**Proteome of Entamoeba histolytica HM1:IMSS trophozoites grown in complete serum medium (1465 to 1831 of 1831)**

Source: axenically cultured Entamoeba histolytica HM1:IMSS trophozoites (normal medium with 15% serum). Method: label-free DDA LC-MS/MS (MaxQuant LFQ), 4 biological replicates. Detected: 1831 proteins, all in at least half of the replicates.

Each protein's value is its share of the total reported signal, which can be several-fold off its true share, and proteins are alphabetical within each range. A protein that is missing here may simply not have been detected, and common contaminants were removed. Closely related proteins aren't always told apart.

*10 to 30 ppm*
gene	accession	name
ADH2	Q24803	Aldehyde-alcohol dehydrogenase 2
CL6EHI_022910	Q1EPY7	Longin-type vesicle-associated membrane protein putative
CL6EHI_111070	Q8I8X6	Uncharacterized protein
CL6EHI_151710	Q1EPY1	EhVps45B
EhCdc50	C4M6E4	EhCdc50 protein
EhGGTIIa	Q2PHE3	Geranylgeranyl transferase type-2 subunit alpha
EHI_000520	C4LZA3	WD domain containing protein
EHI_000740	C4LZC3	Uncharacterized protein
EHI_001130	C4M1J3	Uncharacterized protein
EHI_001760	C4M5I7	Importin, putative
EHI_002150	B1N462	Ras-GAP domain-containing protein
EHI_002790	C4MBB2	non-specific serine/threonine protein kinase
EHI_007010	C4M0H4	Uncharacterized protein
EHI_007490	C4LYC1	Uncharacterized protein
EHI_007640	C4LYC5	Uncharacterized protein
EHI_008020	C4LYD8	Uncharacterized protein
EHI_008710	C4M0N5	TPR repeat protein
EHI_009560	C4LZ31	Ras guanine nucleotide exchange factor glfB-like C-terminal domain-containing protein
EHI_010600	C4LYU7	BAR/SH3 domain containing protein
EHI_012390	C4LTN0	peptidylprolyl isomerase
EHI_013760	C4MBK4	Heat shock protein 70, mitochondrial, putative
EHI_016120	C4MAN5	EF-hand calcium-binding domain containing protein
EHI_016480	C4M3X0	Calcium-transporting ATPase
EHI_019170	C4M8A4	Translation initiation factor eIF2B subunit beta
EHI_022890	C4LUK2	Tetraspanin family protein
EHI_026330	C4M5U9	Pumilio family RNA-binding protein
EHI_026450	C4M5W5	MPN domain-containing protein
EHI_027540	C4M1U2	Uncharacterized protein
EHI_029200	C4MAW7	Ribosome production factor 2 homolog
EHI_029540	C4M7V5	Dolichyl-diphosphooligosaccharide--protein glycosyltransferase subunit 1
EHI_030450	C4M457	Uncharacterized protein
EHI_035190	B1N3R8	Uncharacterized protein
EHI_035470	C4LXX8	Uncharacterized protein
EHI_035500	C4LXY1	non-specific serine/threonine protein kinase
EHI_035550	C4LXY5	Regulator of nonsense transcripts, putative
EHI_035960	B1N436	Uncharacterized protein
EHI_044200	C4M792	GRAM domain-containing protein
EHI_048210	C4M4B2	Splicing factor, arginine/serine-rich, putative
EHI_048540	C4M2W7	Exocyst complex component 2
EHI_049040	C4MAS1	TLDc domain-containing protein
EHI_049300	C4LUD2	RhoGAP domain containing protein
EHI_050720	C4LTU2	Paxillin, putative
EHI_051020	C4LTX2	Serine/threonine-protein phosphatase
EHI_051820	C4LY76	Protein with RhoGEF and ArfGAP domains
EHI_051850	C4LY79	Beige/BEACH domain containing protein
EHI_052090	B1N466	Small nuclear ribonucleoprotein Sm D1
EHI_053850	C4MBD9	Uncharacterized protein
EHI_055350	B1N4I1	SH3 domain-containing protein
EHI_056250	C4M8R2	Uncharacterized protein
EHI_058070	B1N484	Leucine-rich repeat containing protein
EHI_058330	C4M5G9	Galactose-inhibitable lectin, putative
EHI_059690	C4M339	Uncharacterized protein
EHI_060440	B1N3Z9	TLDc domain-containing protein
EHI_064530	C4M0C2	Type A flavoprotein, putative
EHI_065750	C4LZZ1	Mob1/phocein family protein
EHI_067590	C4M9G5	Troponin-like protein, putative
EHI_069440	C4LWN2	ARF GTPase activating protein, putative
EHI_069730	C4M5P7	TLDc domain-containing protein
EHI_069970	C4MA62	Serine/threonine-protein phosphatase
EHI_073310	C4LXJ6	Uncharacterized protein
EHI_073570	C4LXL7	Histone acetyltransferase type B catalytic subunit
EHI_076250	C4M894	Uncharacterized protein
EHI_079720	C4M2K3	DnaJ family protein
EHI_080730	C4M9P1	Hemolysin-3, putative
EHI_081680	C4M688	B30.2/SPRY domain-containing protein
EHI_087350	C4LXS8	Uncharacterized protein
EHI_092200	C4LUY5	F-box domain-containing protein
EHI_092290	C4LUZ3	Transcription elongation factor spt6
EHI_096670	C4LWH9	Uncharacterized protein
EHI_096780	C4LWI8	RBR-type E3 ubiquitin transferase
EHI_096800	C4LWJ0	Uncharacterized protein
EHI_098190	C4LXA2	Queuosine 5'-phosphate N-glycosylase/hydrolase
EHI_098270	C4LXB0	RhoGAP domain containing protein
EHI_098450	C4LXC6	Phosphatidylinositol 3,4,5-trisphosphate 3-phosphatase and dual-specificity protein phosphatase PTEN
EHI_098500	C4LXD0	tRNA (Cytosine-5-)-methyltransferase, putative
EHI_099690	C4M6H2	Rho guanine nucleotide exchange factor, putative
EHI_099840	C4M6G4	Uncharacterized protein
EHI_100110	C4M0U2	Ubiquitin-conjugating enzyme family protein
EHI_100490	C4M0T7	18S rRNA aminocarboxypropyltransferase
EHI_103420	C4LVI6	Right handed beta helix domain-containing protein
EHI_103580	C4LVK2	Uncharacterized protein
EHI_103720	C4LVL4	PH domain-containing protein
EHI_105790	C4M9H6	Nucleolar complex protein 2 homolog, putative
EHI_107320	C4M173	Phosphatidylinositol-glycan biosynthesis class O protein, putative
EHI_109840	C4M3K3	Ras family GTPase
EHI_109900	C4M3K9	Profilin
EHI_110160	C4LU70	Uncharacterized protein
EHI_110780	C4LUC5	TLDc domain-containing protein
EHI_111040	C4M5I5	DEAD/DEAH box helicase, putative
EHI_111740	C4M572	tRNA (guanine(37)-N(1))-methyltransferase
EHI_111820	C4M580	Uncharacterized protein
EHI_114200	C4M427	Uncharacterized protein
EHI_114380	C4M8M1	UBX domain-containing protein
EHI_117880	C4LYX2	Uncharacterized protein
EHI_118030	C4LYY7	Ribosome biogenesis protein WDR12 homolog
EHI_118070	C4LYZ1	Uncharacterized protein
EHI_119900	C4M984	Uncharacterized protein
EHI_120300	B1N4A3	COMM domain-containing protein
EHI_120860	C4M7Q2	Uncharacterized protein
EHI_122720	C4M5N0	RWD domain-containing protein
EHI_122820	C4M5M8	Sedlin, putative
EHI_122900	C4M5M1	Uncharacterized protein
EHI_127180	C4LWZ1	Vacuolar sorting protein 26, putative
EHI_128160	C4M534	Activating signal cointegrator 1 complex subunit 1, putative
EHI_129320	C4M9W5	Diacylglycerol kinase
EHI_130690	C4LXE7	Oligo-1,6-glucosidase, putative
EHI_131050	C4LXH3	Uncharacterized protein
EHI_132370	C4M8Q0	Ccaat-box-binding transcription factor, putative
EHI_134340	B1N369	Glutamic acid-rich protein, putative
EHI_134680	C4M017	Leucine-rich repeat containing protein
EHI_137750	C4LZD8	Conserved oligomeric Golgi complex subunit 2
EHI_138510	C4M3J3	Ricin B lectin domain-containing protein
EHI_138520	C4M3J4	TPR1-like CTLH-containing domain-containing protein
EHI_140290	C4M477	Exocyst complex component Sec8
EHI_140340	C4M482	tRNA-dihydrouridine(47) synthase [NAD(P)(+)]
EHI_142940	C4M6D0	TPR repeat protein
EHI_143080	C4MAJ1	SAC3/GANP/THP3 conserved domain-containing protein
EHI_144270	C4MB61	AIG1 family protein
EHI_146150	C4M3Q8	Uncharacterized protein
EHI_146540	C4MA10	Uncharacterized protein
EHI_147000	C4M8T1	OB-fold nucleic acid binding domain containing protein
EHI_148060	C4LSX6	ER membrane protein complex subunit 3
EHI_148590	C4LT29	Exocyst complex component Sec3 PIP2-binding N-terminal domain-containing protein
EHI_148700	C4LT40	1-phosphatidylinositol 4-kinase
EHI_148910	C4LT58	Interaptin, putative
EHI_150550	C4M234	EF-hand calcium-binding domain containing protein
EHI_151460	C4LSI8	Ras-GAP domain-containing protein
EHI_151580	C4LSJ9	Uncharacterized protein
EHI_151680	C4LSK9	Uncharacterized protein
EHI_151950	C4LSN4	non-specific serine/threonine protein kinase
EHI_152870	B1N2G1	Srp40 C-terminal domain-containing protein
EHI_153280	C4LSB9	Neuroguidin
EHI_153490	C4LSE0	Inositol polyphosphate 5-phosphatase, putative
EHI_154280	C4M592	Uncharacterized protein
EHI_155360	C4LW89	non-specific serine/threonine protein kinase
EHI_158040	C4M2C3	Eukaryotic initiation factor 4E, putative
EHI_158260	C4M2E5	THUMP domain-containing protein
EHI_158350	C4M2F4	Nucleotidyl transferase domain-containing protein
EHI_158590	C4M7G3	Protein kinase, putative
EHI_159640	C4LX44	Iron hydrogenase, putative
EHI_159840	B1N2V3	RING-type domain-containing protein
EHI_160210	C4MBK7	peptidyl-tRNA hydrolase
EHI_160720	C4MAJ9	Ribosomal RNA-processing protein 44
EHI_160870	C4M2Q5	RGS domain-containing protein
EHI_161870	C4M6N0	UDENN domain-containing protein
EHI_162200	C4M8I7	Serine/threonine-protein phosphatase T
EHI_162540	C4MAP0	Vacuolar protein sorting 26
EHI_163640	C4M3U4	C2 domain-containing protein
EHI_164760	C4M1W9	Short chain dehydrogenase family protein
EHI_164780	C4M1X1	tRNA-dihydrouridine synthase
EHI_164820	C4M1X5	Structural maintenance of chromosomes protein
EHI_167150	C4LYB5	Replication factor C subunit 4, putative
EHI_167480	C4MAY3	Ricin B lectin domain-containing protein
EHI_169990	C4M1C1	Nucleoplasmin-like domain-containing protein
EHI_173440	C4M6I1	Uncharacterized protein
EHI_174220	C4M269	Tetraspanin family protein
EHI_177380	C4LY42	Uncharacterized protein
EHI_177530	C4LY56	DUF676 domain-containing protein
EHI_178870	C4LUV1	AP-5 complex subunit zeta-1 C-terminal TPR domain-containing protein
EHI_179310	C4M9X1	Short chain dehydrogenase family protein
EHI_180030	C4M654	SH3 domain-containing protein
EHI_180430	C4M292	small monomeric GTPase
EHI_182570	C4LV38	Uncharacterized protein
EHI_182860	C4LV65	Uncharacterized protein
EHI_183100	C4LV83	RNA recognition motif domain containing protein
EHI_183120	C4LV85	Centromeric protein E, putative
EHI_183440	C4M723	Leucine-rich repeat containing protein
EHI_185260	C4M3Z4	VWFA domain-containing protein
EHI_185450	B1N494	Uncharacterized protein
EHI_187060	C4LVS3	Rab GTPase activating protein, putative
EHI_188160	C4M190	Uncharacterized protein
EHI_188900	C4M2V7	Uncharacterized protein
EHI_189110	C4M9K2	BRCT domain-containing protein
EHI_190430	C4M9T6	E3 ubiquitin-protein ligase listerin
EHI_190870	C4M9U9	Uncharacterized protein
EHI_191200	C4MB63	Uncharacterized protein
EHI_192540	C4M1H4	Protein kinase, putative
EHI_193840	C4MB42	Aurora kinase
EHI_194430	C4LZV6	4Fe-4S ferredoxin-type domain-containing protein
EHI_194490	C4LZW1	Uncharacterized protein
EHI_196400	C4M9R2	Uncharacterized protein
EHI_196580	C4MAI6	uridine/cytidine kinase
EHI_198320	C4MA95	Heat shock protein 70, putative
EHI_200740	C4M3X9	phospholipase A2
EhNO2	C8KIP3	NADPH-dependent oxidoreductase
EhRabK2	Q5NT21	Rab family GTPase
EhRabX34	Q5NSY2	Small GTPase EhRabX34
HEXA	P49009	Beta-hexosaminidase subunit alpha
hsp10	Q6KFX8	Chaperonin 10 kd subunit putative
LSM4	C4LUD9	U6 snRNA-associated Sm-like protein LSm4
Q1EPZ6	Q1EPZ6	EhSyntaxin H
Q1EQ23	Q1EQ23	AP-1 complex subunit gamma
Rad51	Q86C17	DNA repair protein RAD51 homolog
RPB1	Q6IUR3	DNA-directed RNA polymerase subunit

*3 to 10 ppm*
gene_name	accession	protein
atpase	Q9Y088	Phospholipid-transporting ATPase
CL6EHI_053050	Q1EQ53	Adp-ribosylation factor putative
EhFTbeta	Q76L89	Protein farnesyltransferase subunit beta
EHI_001180	C4M1J6	DUF1963 domain-containing protein
EHI_004880	C4M083	Uncharacterized protein
EHI_006690	C4M0E2	DNA polymerase
EHI_006730	C4M0E6	Uncharacterized protein
EHI_009260	C4LZ14	Threonylcarbamoyl-AMP synthase
EHI_009860	C4M0Q1	Pescadillo homolog
EHI_010320	C4LYS9	UDENN domain-containing protein
EHI_010690	C4LYV6	Rab GTPase activating protein, putative
EHI_011390	C4MAC2	Rho guanine nucleotide exchange factor, putative
EHI_012010	C4LTJ5	Beta-hexosaminidase
EHI_012930	C4LX65	Cytidine deaminase, putative
EHI_014120	C4LXQ1	RNA recognition motif domain containing protein
EHI_014190	C4LXQ7	RhoGAP domain containing protein
EHI_014320	C4LXR8	adenosine deaminase
EHI_015270	C4M0W5	N-acetylglucosaminylphosphatidylinositol deacetylase
EHI_017720	C4M3F5	Zinc finger protein, putative
EHI_019600	C4MA46	Pelota protein, putative
EHI_022870	C4LUK0	UBX domain-containing protein
EHI_026380	C4M5V4	Sec7 domain protein
EHI_029600	C4M7W1	Leucine-rich repeat containing protein
EHI_030770	C4M1E6	E3 ubiquitin-protein ligase
EHI_032780	B1N413	Uncharacterized protein
EHI_035420	C4LXX3	tRNA(Ile)-lysidine/2-thiocytidine synthase N-terminal domain-containing protein
EHI_035660	C4LXZ6	Queuine tRNA-ribosyltransferase catalytic subunit 1
EHI_035940	C4M7G0	Rho GTPase activating protein, putative
EHI_036640	C4M8G3	Zinc finger domain containing protein
EHI_037240	C4M7P1	116 kDa U5 small nuclear ribonucleoprotein component
EHI_040320	C4M2G1	3' exoribonuclease family protein
EHI_041900	C4M4F5	Phosphatidylinositol-3,4,5-trisphosphate 3-phosphatase, putative
EHI_042090	C4M4G3	VWFA domain-containing protein
EHI_042880	C4M656	DNA topoisomerase
EHI_042980	C4M666	Translation initiation factor eIF2B subunit delta
EHI_044190	C4M791	non-specific serine/threonine protein kinase
EHI_044610	C4LT83	Ribosome biogenesis protein NEP1, putative
EHI_044790	C4LT98	Uncharacterized protein
EHI_044910	C4LTB0	Uncharacterized protein
EHI_049560	C4LUF7	PPM-type phosphatase domain-containing protein
EHI_050700	C4LTU0	Cdc37 Hsp90 binding domain-containing protein
EHI_050790	C4LTU9	Structural maintenance of chromosomes protein
EHI_050900	C4LTW0	N-system amino acid transporter 1, putative
EHI_053620	C4M8P8	DH domain-containing protein
EHI_054840	C4M2K2	Small-subunit processome Utp12 domain-containing protein
EHI_055960	C4M7B6	Ubiquitin fusion degradation protein, putative
EHI_056400	C4M6Z0	Wntless-like transmembrane domain-containing protein
EHI_059660	C4M337	Uncharacterized protein
EHI_060430	C4M6J8	Uro-adherence factor A, putative
EHI_065840	C4M000	Ubiquitin-like protein ATG12
EHI_065870	C4M003	RNA-binding protein, putative
EHI_066300	C4MBC6	Uncharacterized protein
EHI_068000	C4LTZ6	DnaJ family protein
EHI_068710	C4LU61	Uncharacterized protein
EHI_070700	C4M5S1	Uncharacterized protein
EHI_073680	C4LXM8	Leucine-rich repeat containing protein
EHI_074160	C4M305	UBX domain protein
EHI_075640	B1N4E9	Protein phosphatase domain-containing protein
EHI_076890	C4M2T0	Tubulin--tyrosine ligase-like protein 12 SET-like domain-containing protein
EHI_085830	C4MAV5	Sec1 family domain containing protein
EHI_086040	C4M359	Protein phosphatase, putative
EHI_086220	C4M377	BCAS3 WD40 domain-containing protein
EHI_086380	C4M8Y6	Uncharacterized protein
EHI_086560	C4M8Z2	Uncharacterized protein
EHI_088060	B1N405	Uncharacterized protein
EHI_088110	C4M6R9	non-specific serine/threonine protein kinase
EHI_088470	C4MA16	Uncharacterized protein
EHI_092280	C4LUZ2	GPI-anchor transamidase, putative
EHI_093340	C4MB91	tRNA (guanine-N(7)-)-methyltransferase non-catalytic subunit
EHI_093820	C4LYH3	Uncharacterized protein
EHI_095030	C4M4R6	Pru domain-containing protein
EHI_096230	C4LWD6	RNA helicase
EHI_096390	C4LWF2	RNA helicase
EHI_098620	C4LXE2	Uncharacterized protein
EHI_099810	C4M6G1	Exocyst complex component sec10, putative
EHI_103520	C4LVJ6	Uncharacterized protein
EHI_103800	C4LVM2	acid phosphatase
EHI_103820	C4LVM4	Sec7 domain protein
EHI_104680	C4LZ77	Uncharacterized protein
EHI_105200	C4M125	RNA recognition motif domain containing protein
EHI_105240	C4M128	BAR/SH3 domain containing protein
EHI_108620	C4M830	Peptidase S59 domain-containing protein
EHI_109860	C4M3K5	FACT complex subunit
EHI_114390	C4M8M2	ABC transporter, putative
EHI_117570	C4M672	Serine/threonine-protein phosphatase
EHI_118150	C4LYZ9	D-aminoacyl-tRNA deacylase
EHI_118800	C4LYM8	G domain-containing protein
EHI_120870	C4M7Q3	UDENN domain-containing protein
EHI_121490	C4M926	WD repeat protein
EHI_121740	C4M5C0	Uncharacterized protein
EHI_121850	C4M5D1	TBC/Rab GTPase activating domain containing protein
EHI_125680	C4LVV5	Exocyst complex component sec15, putative
EHI_127360	C4LX08	Anti-silencing protein, putative
EHI_129500	B1N4P8	Uncharacterized protein
EHI_131060	C4LXH4	Uncharacterized protein
EHI_132030	C4M5E7	Long-chain-fatty-acid--CoA ligase, putative
EHI_134670	C4M016	Uncharacterized protein
EHI_136170	C4M297	Cleavage and polyadenylation specificity factor 73 kDa subunit, putative
EHI_136470	C4M2B6	RNA polymerase III RPC4
EHI_139010	C4M4J1	Uncharacterized protein
EHI_139050	C4M4J5	Uncharacterized protein
EHI_139970	C4M955	Ras GTPase-activating protein, putative
EHI_141910	C4LW37	Small nuclear ribonucleoprotein E
EHI_142050	C4LW50	AATF leucine zipper-containing domain-containing protein
EHI_143640	C4M810	Uncharacterized protein
EHI_146350	C4M9C2	Serine/threonine-protein phosphatase
EHI_147230	C4MBG5	DNA-directed RNA polymerase III subunit RPC6
EHI_147560	C4M6L5	Uncharacterized protein
EHI_147700	C4M911	Ubiquitin-conjugating enzyme family protein
EHI_148380	C4LT08	C2 domain containing protein
EHI_148780	C4LT46	Non-canonical E2 ubiquitin-conjugating enzyme C-terminal domain-containing protein
EHI_152540	C4LSU1	Protein kinase, putative
EHI_152630	C4LSU8	TBC1 domain family member 23
EHI_153440	C4LSD5	Diacylglycerol kinase
EHI_154200	B1N3T7	Nuclease sbcCD subunit C
EHI_155330	C4LW86	Prefoldin, alpha subunit
EHI_155370	C4LW90	Heat shock protein 70, putative
EHI_155550	C4LWA6	Uncharacterized protein
EHI_155710	C4LWC0	Rap/Ran GTPase-activating protein, putative
EHI_155770	C4LWC6	Uncharacterized protein
EHI_155780	C4LWC7	Dephospho-CoA kinase, putative
EHI_159500	C4LX32	Rho guanine nucleotide exchange factor, putative
EHI_159740	C4LX53	Uncharacterized protein
EHI_159870	B1N2V4	Galactose-inhibitable lectin small subunit, putative
EHI_161020	C4M2R9	TLDc domain-containing protein
EHI_164370	C4M1R9	Nucleolar GTP-binding protein 2
EHI_166430	C4M7E9	Uncharacterized protein
EHI_166980	C4LYA0	Uncharacterized protein
EHI_169250	C4M243	Uncharacterized protein
EHI_173470	C4M6I6	EF-hand calcium-binding domain containing protein
EHI_174100	C4M258	receptor protein serine/threonine kinase
EHI_174660	C4LZL1	ER membrane protein complex subunit 7 beta-sandwich domain-containing protein
EHI_174950	C4LZM0	TFIIF beta subunit HTH domain-containing protein
EHI_175090	C4LZN4	Ribosome biogenesis protein, putative
EHI_177500	C4LY53	Uncharacterized protein
EHI_177650	C4LY18	RNA recognition motif domain containing protein
EHI_178010	C4M554	DNA-directed RNA polymerase II subunit, putative
EHI_178620	C4LUS7	Transmembrane protein
EHI_178970	C4LUW0	Uncharacterized protein
EHI_179200	C4M9X0	Uncharacterized protein
EHI_179340	C4M9X4	HMG box protein
EHI_179910	C4M642	Uncharacterized protein
EHI_181200	C4M5Z2	Tyrosine phosphatase
EHI_182480	C4LVA3	Thioredoxin
EHI_182870	C4LV66	F-BAR domain-containing protein
EHI_185270	C4M3Z5	Dedicator of cytokinesis domain containing protein
EHI_188910	C4M2V8	J domain-containing protein
EHI_188950	C4M2W2	PH domain containing protein
EHI_189950	C4M713	Co-chaperone protein, putative
EHI_194390	C4LZV2	small monomeric GTPase
EHI_194860	C4M401	Damaged DNA binding protein, putative
EHI_195060	C4M411	Guanosine-3',5'-bis(diphosphate) 3'-pyrophosphohydrolase MESH1
EHI_195260	C4MB96	AIG1 family protein, putative
EHI_197040	C4LVC1	Phorbol-ester/DAG-type domain-containing protein
EHI_198680	C4LWR4	Uncharacterized protein
EHI_198690	C4LWR5	Protein MAK16 homolog
EhRAB7G	Q6AW62	EhRab7G protein
EhRabI2	Q5NT31	Rab family GTPase
EhRAP1	Q24804	Rap homologue 1
MDR1	P16875	Multidrug resistance protein 1
Q1EQ54	Q1EQ54	ADP-ribosylation factor-like protein 1

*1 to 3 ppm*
gene	accession	protein
EHI_000620	C4LZB3	tRNA(Ile)-lysidine/2-thiocytidine synthase N-terminal domain-containing protein
EHI_004980	C4M092	Palmitoyltransferase
EHI_017770	C4M3G0	Uncharacterized protein
EHI_022860	C4LUJ9	RhoGAP domain containing protein
EHI_044480	C4LT70	WD domain containing protein
EHI_062830	C4M1Q7	Nuclear condensin complex subunit 3 C-terminal domain-containing protein
EHI_065690	C4LZY5	phospholipase A2
EHI_085970	C4M352	tRNA (adenine(58)-N(1))-methyltransferase non-catalytic subunit TRM6
EHI_138030	C4LZG3	Tagatose-6-phosphate kinase, putative
EHI_141040	C4M511	ATPase, AAA family protein
EHI_145050	C4MAZ1	DEAD/DEAH box helicase, putative
EHI_150430	C4M224	Villidin, putative